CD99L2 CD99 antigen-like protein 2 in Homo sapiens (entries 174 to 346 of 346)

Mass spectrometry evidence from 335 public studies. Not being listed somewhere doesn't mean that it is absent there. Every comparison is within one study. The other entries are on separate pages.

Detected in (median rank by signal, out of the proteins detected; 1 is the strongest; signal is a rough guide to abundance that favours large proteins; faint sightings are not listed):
* Huh7 cells	rank 7200 of 10000 (2 studies, 6800 to 7500)
* 1321N1 cells	rank 7400 of 11000 (1 study)

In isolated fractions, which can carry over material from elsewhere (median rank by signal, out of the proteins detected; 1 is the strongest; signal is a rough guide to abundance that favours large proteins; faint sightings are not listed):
* TOM-1 cells, cell surface	rank 120 of 2300 (1 study)
* MIA PaCa-2 cells, cell surface	rank 100 of 1300 (1 study)
* pancreatic stellate cells, cell surface	rank 120 of 1800 (1 study)
* SEM cells, cell surface	rank 180 of 2400 (1 study)
* myeloma cell lines, cell surface	rank 110 of 850 (1 study)
* SUP-B15 cells, cell surface	rank 180 of 2300 (1 study)
* B-ALL cell lines, cell surface	rank 110 of 750 (1 study)
* prefrontal cortex, extracellular vesicles	rank 120 of 820 (1 study)
* PANC-1 cells, cell surface	rank 180 of 1400 (1 study)
* caudate nucleus, extracellular vesicles	rank 140 of 840 (1 study)
* KOPN-8 cells, cell surface	rank 220 of 2100 (1 study)
* BEL-1 cells, cell surface	rank 240 of 2300 (1 study)
* glioma cells, extracellular vesicles	rank 180 of 980 (1 study)
* cerebrospinal fluid, depleted of abundant proteins	rank 220 of 1500 (2 studies, 170 to 260)
* BJAB cells, cell surface	rank 180 of 940 (1 study)
* BV-173 cells, cell surface	rank 300 of 2500 (1 study)
* L363 cells, cell surface	rank 350 of 3000 (1 study)
* REH cells, cell surface	rank 310 of 2300 (1 study)
* RPMI 8226 cells, cell surface	rank 360 of 2900 (2 studies, 350 to 370)
* HFFF-TERT fibroblasts, cell surface	rank 300 of 1900 (2 studies, 280 to 320)
* myeloma plasma cells, cell surface	rank 330 of 2000 (1 study)
* SH-SY5Y cells, cell surface	rank 350 of 2300 (1 study)
* AMO-1 cells, cell surface	rank 420 of 2600 (3 studies, 400 to 480)
* ARH-77 cells, cell surface	rank 420 of 2500 (1 study)
* plasma cells, cell surface	rank 500 of 3500 (1 study)
* EBV B lymphoblastoid cells, cell surface	rank 450 of 2700 (1 study)
* MM.1S cells, cell surface	rank 470 of 2900 (1 study)
* hippocampus, extracellular vesicles	rank 260 of 870 (1 study)
* ARPE-19 cells, early endosomes	rank 450 of 2600 (1 study)
* N/TERT keratinocytes, cell surface	rank 500 of 2800 (1 study)
* ARPE-19 cells, extracellular vesicles	rank 400 of 1700 (1 study)
* cerebrospinal fluid, bead-enriched fraction	rank 390 of 1500 (1 study)
* RS4;11 cells, cell surface	rank 510 of 2400 (1 study)
* HEK293T cells, extracellular vesicles	rank 550 of 2500 (1 study)
* hippocampus, lysis buffer extract	rank 770 of 4300 (1 study)
* hippocampus, RIPA buffer extract	rank 790 of 4200 (1 study)
* T128 cells, cell surface	rank 650 of 2800 (1 study)
* neuroblastoma xenograft, plasma membrane	rank 860 of 4400 (1 study)
* HEK293F cells, cytosol	rank 720 of 2900 (1 study)
* ASC52telo cells, extracellular vesicles	rank 860 of 3700 (1 study)
* MDA-MB-231 cells, membranes	rank 950 of 4300 (1 study)
* pancreatic cancer cell lines, cell surface	rank 1000 of 3600 (1 study)
* iPSC-derived astrocytes, extracellular vesicles	rank 1000 of 3600 (1 study)
* IMR-5 cells, plasma membrane	rank 1200 of 4500 (1 study)
* NB-EBC1 cells, plasma membrane	rank 1500 of 5000 (1 study)

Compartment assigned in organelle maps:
* plasma membrane	Flp-In 293 cells, MRC-5 cells, HCC827 cells, NCI-H322 cells, HEK293 cells, SGBS adipocytes, SGBS preadipocytes, iNeurons, A549 cells
* cytoplasm (UniProt gives cell membrane and cell junction)	MRC-5 cells, fibroblasts

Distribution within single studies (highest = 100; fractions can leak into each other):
* central nervous system cancer cell lines 100, biliary tract cancer cell lines 70, soft tissue cancer cell lines 61, kidney cancer cell lines 61, down to stomach cancer cell lines 26
* BT-549 cells 100, HCC1569 cells 46, HCC1187 cells 34, SK-BR-3 cells 31, down to LCC2 cells 17
* BT-549 cells 100, MDA-MB-231 cells 61, MDA-MB-468 cells 51, HCC1937 cells 26, down to HCC2157 cells 18
* foreskin fibroblasts 100, embryoid bodies 53, embryonic stem cells 11
* foreskin fibroblasts 100, embryoid bodies 21, embryonic stem cells 20
* TOM-1 cells cell surface 100, SEM cells cell surface 48, SUP-B15 cells cell surface 36, KOPN-8 cells cell surface 27, down to RS4;11 cells cell surface 4
* MM1 cells 100, OCI-AML3 cells 97, U-937 cells 81, NB4 cells 79, down to HL-60 cells 21
* HEK293T cells 100, Jurkat cells 73, SK-N-AS cells 64, CAL-33 cells 11
* adipocytes 100, white adipose tissue 95, stromal vascular fraction 43
* PANC-1 cells 100, SW1990 cells 49, AsPC-1 cells 28, MIA PaCa-2 cells 25

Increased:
* human 1BR3-hTERT immortalized fibroblasts | 6 Gy irradiation (48 h) vs untreated, in PBRM1 knockout cells | 1.4-fold (n=2)
* human A375 melanoma cells | vemurafenib (24 h) vs untreated | 2.2-fold (n=3)
* human A549 cells | PR8 wild-type influenza A virus infection vs mock | 1.6-fold (n=6)
* human ASC/TERT1 adipose-derived mesenchymal stem cells carrying a control shRNA vector | osteogenic induction for 14 days vs growth medium (day 0), control shRNA cells | 2.2-fold (n=3)
* human BT-549 breast cancer cells vs human MCF-10A breast epithelial cells | BT-549 triple-negative breast cancer cells vs non-tumorigenic MCF-10A cells | 2.5-fold (n=9)
* human Calu-3 lung adenocarcinoma cells | ancestral SARS-CoV-2 (7 days) vs UV-inactivated ancestral virus | 1.4-fold (n=3)
* human Calu-3 lung adenocarcinoma cells | ancestral SARS-CoV-2 (7 days) vs not infected | 1.3-fold (n=3)
* goblet cells of human colon organoids grown in vitro vs stem cells of human colon organoids grown in vitro | goblet cells vs stem cells | 3.2-fold (n=3)
* 10-week cortical organoids differentiated from human induced pluripotent stem cells vs human induced pluripotent stem cells (UCLiOO017-A-1 line) | cortical organoids (IDMA medium) vs undifferentiated iPSCs | quantified only in IDMA organoid (n=3)
* 10-week cortical organoids differentiated from human induced pluripotent stem cells vs human induced pluripotent stem cells (UCLiOO017-A-1 line) | cortical organoids (BrainPhys medium) vs undifferentiated iPSCs | quantified only in BrainPhys organoid (n=3)
* cultured human cells | STM METTL3 inhibitor vs DMSO | 1.5-fold (n=4)
* normal human dermal fibroblasts cultured in vitro | conversion into adipocyte-like cells vs non-converted fibroblasts | 1.9-fold (n=6)
* human neural stem cells differentiated in culture for 14 days vs human neural stem cells in culture | 14 days of differentiation (PBS) vs undifferentiated | 2.7-fold (n=3)
* embryoid bodies differentiated from human H9 embryonic stem cells vs human H9 embryonic stem cells | embryoid body differentiation vs undifferentiated stem cells | 4.7-fold (n=3)
* human EW-22 Ewing sarcoma cells with doxycycline-inducible EWSR1-FLI1 shRNA | doxycycline-induced EWSR1-FLI1 knockdown vs untreated | 1.6-fold (n=3)
* human HCC827 lung adenocarcinoma cells | gefitinib-resistant HCC827/GR vs parental HCC827 | 2.1-fold (n=3)
* human HMC3 microglial cells | Torin2 (24 h) vs DMSO | 1.9-fold (n=3)
* H9 human embryonic stem cells differentiating into induced neurons by NGN2 induction | day 2 vs day 0 of neuronal differentiation | 3.1-fold (n=2)
* H9 human embryonic stem cells differentiating into induced neurons by NGN2 induction | day 4 vs day 0 of neuronal differentiation | 7-fold (n=2)
* H9 human embryonic stem cells differentiating into induced neurons by NGN2 induction | day 6 vs day 0 of neuronal differentiation | 8.4-fold (n=2)
* H9 human embryonic stem cells differentiating into induced neurons by NGN2 induction | day 8 vs day 0 of neuronal differentiation | 8.4-fold (n=2); this study has 2 more such comparisons
* human iPSC-derived cells carrying doxycycline-inducible NGN2, cultured feeder-free | day 7 of neuronal induction vs undifferentiated iPSCs | 8.3-fold (n=3)
* human iPSC-derived cells carrying doxycycline-inducible NGN2, cultured feeder-free | day 14 of neuronal induction vs undifferentiated iPSCs | 13-fold (n=3)
* human KOLF2.1J iPSCs differentiated into neurons in culture | day 3 of neuronal differentiation vs undifferentiated iPSCs | 18-fold (n=5)
* human KOLF2.1J iPSCs differentiated into neurons in culture | day 7 of neuronal differentiation vs undifferentiated iPSCs | 24-fold (n=5)
* human KOLF2.1J iPSCs differentiated into neurons in culture | day 10 of neuronal differentiation vs undifferentiated iPSCs | 33-fold (n=5)
* human KOLF2.1J iPSCs differentiated into neurons in culture | day 14 of neuronal differentiation vs undifferentiated iPSCs | 36-fold (n=5); this study has 2 more such comparisons
* human NGN3-inducible iPSC-derived neurons (NGN3m line) differentiated in culture | day 5 vs day 0 of doxycycline-induced NGN3 differentiation | quantified only in Day 5 (n=3)
* human NGN3-inducible iPSC-derived neurons (NGN3m line) differentiated in culture | day 5 vs day 3 of doxycycline-induced NGN3 differentiation | 2.9-fold (n=3)
* human Ff-I01 iPSCs differentiated into hepatocyte-like cells in 2D culture | day 9 of differentiation vs day 0 iPSCs | 2.5-fold (n=3)
* human Ff-I01 iPSCs differentiated into hepatocyte-like cells in 2D culture | day 13 of differentiation vs day 0 iPSCs | 2.4-fold (n=3)
* human K029A melanoma cells | pitavastatin (24 h) vs DMSO, in BRAF-inhibitor resistant cells | 1.4-fold (n=3)
* lysosomes isolated by Lyso-IP from human K562 CRISPRi cells (total lysosomal extract) | MYLIP knockdown vs non-targeting control | 1.4-fold (n=3)
* lysosomes isolated by Lyso-IP from human K562 CRISPRi cells (total lysosomal extract) | ATP6V1E1 knockdown vs non-targeting control | 1.4-fold (n=3)
* immortalized human KM155C25 skeletal muscle satellite cells | differentiation day 4 (96 h) vs proliferating myoblasts (day -1) | 1.6-fold (n=3)
* human MDA-MB-231 breast cancer cells | PLXNB2 siRNA knockdown vs control siRNA, both as clusters | 2.4-fold (n=3)
* human MDA-MB-231 breast cancer cells | palbociclib (7 days) vs DMSO, in serum-containing medium | 2.5-fold (n=2)
* human MDA-MB-231 breast cancer cells | palbociclib (7 days) vs DMSO, serum-free medium for the last 24 h | 1.4-fold (n=3)
* human OCI-Ly18 diffuse large B cell lymphoma cells | DOT1L inhibitor plus EZH2 inhibitor vs DMSO | 1.6-fold (n=4)
* human OCI-Ly8 diffuse large B cell lymphoma cells | DOT1L inhibitor plus EZH2 inhibitor vs DMSO | 2.1-fold (n=4)
* human ReNcell neural stem cells differentiated into neurons | day 3 vs day 0 of neuronal induction, 2D culture | 1.6-fold (n=2)
* human ReNcell neural stem cells differentiated into neurons | day 8 vs day 0 of neuronal induction, 2D culture | 1.7-fold (n=2)
* human ReNcell neural stem cells differentiated into neurons | day 8 vs day 0 of neuronal induction, 3D culture | 1.6-fold (n=2)
* in vitro differentiated human SGBS adipocytes | 10 µM TBBPA vs DMSO (8 days) | 2.5-fold (n=4)
* in vitro differentiated human SGBS adipocytes | 10 µM TBBPS vs DMSO (8 days) | 1.9-fold (n=4)
* human SH-SY5Y neuroblastoma cells | differentiated vs undifferentiated, wild type | 2.1-fold (n=3)
* human SH-SY5Y neuroblastoma cells | retinoic acid in 10% FBS for 6 days vs undifferentiated | 3.7-fold (n=3)
* human SU-DHL-6 diffuse large B cell lymphoma cells | EZH2 inhibitor vs DMSO | 2-fold (n=4)
* human SU-DHL-6 diffuse large B cell lymphoma cells | DOT1L inhibitor plus EZH2 inhibitor vs DMSO | 1.7-fold (n=4)
* human SUM159 breast cancer cells | MZ1-resistant vs parental | 1.8-fold (n=4)
* human U251 glioblastoma cells under continuous temozolomide treatment | temozolomide for 6 days vs untreated | quantified only in Day 6 (n=5)
* human U251 glioblastoma cells under continuous temozolomide treatment | temozolomide for 10 days vs untreated | quantified only in Day 10 (n=5)
* human WI-38 fibroblast cells | aging vs control | 1.5-fold

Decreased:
* human A549 cells | influenza A virus infection (18 h) vs mock | 4-fold (n=3)
* adrenal gland tissue from children | adrenocortical tumour vs normal adrenal tissue | 2-fold (n=32)
* brain organoids derived from human induced pluripotent stem cells | prototypic OROV BeAn infection vs mock | 2.1-fold (n=3)
* brain organoids derived from human induced pluripotent stem cells | novel reassortant OROV infection vs mock | 1.6-fold (n=3)
* surgically resected breast tissue from patients with triple-negative breast cancer | triple-negative breast tumor vs matched adjacent non-tumor tissue | 3.5-fold (n=9)
* cerebrospinal fluid from human patients | subarachnoid hemorrhage vs control | 1.8-fold (n=4)
* human CHLA-25 Ewing sarcoma cells with doxycycline-inducible EWSR1-ERG shRNA | doxycycline-induced EWSR1-ERG knockdown vs untreated | 3.6-fold (n=3)
* human EW-3 Ewing sarcoma cells with doxycycline-inducible EWSR1-ERG shRNA | doxycycline-induced EWSR1-ERG knockdown vs untreated | 2.2-fold (n=3)
* human gingival fibroblasts cultured in vitro | HSV-1 infection 72 h vs 0 h | 1.8-fold (n=3)
* human HEK293 cells | SDHA knockout vs control | 2.3-fold (n=3)
* human HEK293 wild-type cells | hypoxia (1% O2, 1 week) vs normoxia (21% O2) | 2.4-fold (n=3)
* human HFF-1 foreskin fibroblasts | HCMV infection (48 h) vs mock, in wild-type cells | 1.5-fold (n=4)
* human HFF-1 foreskin fibroblasts | HCMV infection (72 h) vs mock, in wild-type cells | 2-fold (n=4)
* human HFFF-TERT fibroblasts, cell-surface glycoprotein enrichment | vaccinia virus infection (18 h) vs mock | 1.6-fold (n=2)
* human Huh7 cells | 10 µM DUBTAC A1 (48 h) vs DMSO | 1.8-fold (n=3)
* proliferative early-passage human IMR90 lung fibroblasts | hydrogen peroxide (2 h, lysed 24 h later) vs untreated | 1.7-fold (n=3)
* day-12 induced neurons derived from human H9 embryonic stem cells | ATG12 knockout vs wild type | 1.6-fold (n=3)
* human induced pluripotent stem cells 201B7 vs human dermal fibroblasts HDF1388 in culture | iPSC 201B7 vs parental dermal fibroblasts | 35-fold (n=3)
* small extracellular vesicles from the supernatant of human iPSC-derived astrocytes | JC polyomavirus infection (day 28) vs mock infection | 1.9-fold (n=4)
* small extracellular vesicles from the supernatant of human iPSC-derived astrocytes | TNFα and IL-1β stimulation (14 days) vs unstimulated | 2.4-fold (n=5)
* human Jurkat T cells | activation for 6 h vs unstimulated | 1.5-fold (n=3)
* human K029A melanoma cells | chronic BRAF-inhibitor resistant vs parental, both DMSO-treated | 1.5-fold (n=3)
* human K562 leukemia cells | CDS2 knockout vs control sgRNA | 1.9-fold (n=4)
* human K562 chronic myeloid leukemia cells and their imatinib-resistant derivative ImR | imatinib-resistant ImR vs parental K562, both drug-free | 3.9-fold (n=4)
* lung tissue of non-small cell lung cancer patients | lung tumor vs normal tumor-adjacent tissue | 2.2-fold (n=25)
* human MCF7 breast cancer cells | CDS2 knockout vs control sgRNA | 2.5-fold (n=4)
* human MDA-MB-231 breast cancer cells | Melbourne Medium vs conventional DMEM, both in 2D culture | 2-fold (n=4)
* surface proteins of human monocyte-derived macrophages differentiated in culture from CD14+ blood monocytes | interleukin-4 (M2a polarisation) vs M-CSF-only control | 2-fold (n=2)
* in vitro polarized macrophages derived from blood monocytes of healthy donors | M1 polarization (LPS + IFN-gamma) vs M2 polarization (IL-4 + IL-13) | 1.8-fold (n=3)
* primary human myotubes differentiated in culture from skeletal muscle myoblasts in serum-free medium | IGF1 supplementation vs none, day 7 of differentiation | 2.5-fold (n=4)
* primary human myotubes differentiated in culture from skeletal muscle myoblasts in serum-free medium | IGF1 supplementation vs none, day 9 of differentiation | 3-fold (n=4)
* primary human myotubes differentiated in culture from skeletal muscle myoblasts in serum-free medium | day 10 vs day 1 of differentiation, without IGF1 | 1.9-fold (n=4)
* primary human myotubes differentiated in culture from skeletal muscle myoblasts in serum-free medium | day 10 vs day 1 of differentiation, with IGF1 | 2.5-fold (n=4)
* undifferentiated human THP-1 monocytic cells | 20 nm ammonium gold nanoparticles (15 µg/mL, 24 h) vs untreated | 2.4-fold (n=3)

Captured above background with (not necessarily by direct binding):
* streptavidin pull-downs of biotinylated proteins from CD9-knockout human A549 lung epithelial cells | CD9-TurboID vs cytosolic TurboID, 30 min biotin | quantified only in CD9 uninfected 30 min (n=3)
* streptavidin pull-downs of biotinylated proteins from CD9-knockout human A549 lung epithelial cells | CD9-TurboID vs cytosolic TurboID, 60 min biotin | quantified only in CD9 uninfected 60 min (n=3)
* streptavidin pull-downs of biotinylated proteins from CD9-knockout human A549 lung epithelial cells | CD9-TurboID vs cytosolic TurboID, 240 min biotin | quantified only in CD9 uninfected 240 min (n=3)
* streptavidin pull-downs of surface proximity-biotinylated proteins from human BLM melanoma cells | anti-PD-L1 proximity biotinylation pull-down vs IgG1 isotype control | 4.6-fold (n=3)
* streptavidin pull-downs of biotinylated proteins from human HEK293 cells | TurboID-CFTR WT pull-down vs non-transfected cells | quantified only in TurboID-CFTR WT (n=4)
* GlcNAz click-chemistry pull-downs from human HEK293T cells | GlcNAz labeling vs no GlcNAz | 24-fold (n=3)
* anti-FLAG Virotrap particle pull-downs from human HEK293T cells | mature ISG15 bait vs eDHFR bait, both with interferon-α for 24 h | quantified only in ISG15 + IFN (n=4)
* anti-FLAG Virotrap particle pull-downs from human HEK293T cells | ISG15 precursor bait vs eDHFR bait, both with interferon-α for 24 h | quantified only in pre-ISG15 + IFN (n=4)
* cell surface of human 293T cells | biotinylated glycoproteins vs non-biotinylated background, parental cells | 64-fold (n=4)
* cell surface of human 293T cells | biotinylated glycoproteins vs non-biotinylated background, TECPR2 mutant cells | 210-fold (n=4)
* anti-FLAG pull-downs from human HEK293T cells co-expressing PLD3 and FICD | PLD3-FLAG pull-down vs untagged PLD3 control | quantified only in PLD3-FLAG bait (n=3)
* streptavidin pull-downs of cell-surface proximity-labelled human MEL562 melanoma cells | TLR7 probe vs IgG control | quantified only in TLR7 probe (n=3)
* streptavidin pull-downs of biotinylated proteins from human MRC-5/hTERT lung fibroblasts expressing TurboID fusions | TYK2-TurboID vs TurboID-GFP-NES, no IFN-α2 | quantified only in TYK2 0 min (n=3)
* streptavidin pull-downs of biotinylated proteins from human MRC-5/hTERT lung fibroblasts expressing TurboID fusions | TYK2-TurboID vs TurboID-GFP-NES, both with IFN-α2 for 20 min | quantified only in TYK2 20 min (n=3)
* streptavidin pull-downs of biotinylated proteins from human MRC-5/hTERT lung fibroblasts expressing TurboID fusions | TYK2-TurboID vs TurboID-GFP-NES, both with IFN-α2 for 120 min | quantified only in TYK2 120 min (n=3)

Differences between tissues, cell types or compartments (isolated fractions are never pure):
* Homo sapiens | primary adipocytes vs stromal vascular fraction | 2.3-fold higher (n=7)
* Homo sapiens CD4+ T cells | membrane/organelle fraction vs cytosol, resting cells | 3.4-fold higher (n=3)
* cortical brain tissue of healthy adult humans | isolated cerebral vessels vs bulk cortical tissue | 8.6-fold lower (n=4)
* Homo sapiens cerebrospinal fluid | extracellular vesicles vs input CSF | 5.6-fold lower (n=2, technical repeats)
* Homo sapiens | foreskin fibroblasts vs H9 embryonic stem cells | 9.1-fold higher (n=3)
* Homo sapiens | foreskin fibroblasts vs HS980 embryonic stem cells | 4.7-fold higher (n=3)
* extracellular vesicles from conditioned medium of human Jurkat cells | 100,000 g pellet vs 10,000 g pellet | 3.1-fold higher (n=3)
* extracellular vesicles from human MDA-MB-231 breast cancer cells | MoVes vs small EVs | 2.1-fold lower (n=3)
* Homo sapiens prefrontal cortex | large EVs vs small EVs, both from non-demented controls | 2.9-fold lower (n=3, technical repeats)
* Homo sapiens | whole adipose tissue vs stromal vascular fraction | 2.3-fold higher (n=7)

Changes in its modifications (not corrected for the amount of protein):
* T245 phosphorylation (Q8TCZ2): differentiated human SGBS adipocytes at day 12 | 2 µM rosiglitazone vs solvent control | 1.6-fold lower (n=4)
* T245 phosphorylation (Q8TCZ2): differentiated human SGBS adipocytes at day 12 vs human SGBS preadipocytes | differentiated adipocytes (solvent) vs preadipocytes | 9.7-fold higher (n=4)